# A0A4X1TNJ3, Parvin alpha, Sus scrofa

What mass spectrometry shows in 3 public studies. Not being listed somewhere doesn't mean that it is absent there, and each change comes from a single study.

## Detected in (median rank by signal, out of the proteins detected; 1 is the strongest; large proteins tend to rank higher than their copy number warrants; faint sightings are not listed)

small intestine submucosa  no. 200 of 1300 (1 study)
vocal fold  no. 500 of 1600 (1 study)
heart  no. 710 of 1400 (1 study)

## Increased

backfat of Ningxiang barrow pigs; 240 days vs 60 days of age: 1.4× (n=3)
backfat of Ningxiang barrow pigs; 360 days vs 60 days of age: 1.5× (n=3)